# CG8067, CG8067, isoform A in Drosophila melanogaster [Q7K1S1]

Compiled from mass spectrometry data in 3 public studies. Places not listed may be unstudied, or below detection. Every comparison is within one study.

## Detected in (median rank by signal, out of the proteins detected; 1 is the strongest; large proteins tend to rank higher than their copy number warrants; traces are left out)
- whole body; no. 1700 of 3100 (1 study)
- S2R+ cells; no. 2600 of 4200 (1 study)
- head; no. 3000 of 5300 (1 study)